SH3GL1 (Endophilin-A2), Equus caballus

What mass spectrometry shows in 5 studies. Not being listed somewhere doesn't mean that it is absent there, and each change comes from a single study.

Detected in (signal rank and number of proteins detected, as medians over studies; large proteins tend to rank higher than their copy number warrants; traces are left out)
myofibroblasts | no. 330 of 3200 (1 study)
superficial digital flexor tendon | no. 660 of 4600 (1 study)
deep digital flexor tendon | no. 660 of 3900 (1 study)
common digital extensor tendon | no. 720 of 3800 (1 study)
endometrium | no. 550 of 2000 (1 study)
articular cartilage | no. 930 of 3000 (1 study)
right atrium | no. 2400 of 4800 (1 study)
left atrium | no. 2400 of 4500 (1 study)
right ventricle | no. 2500 of 4600 (1 study)
left ventricle | no. 2600 of 4500 (1 study)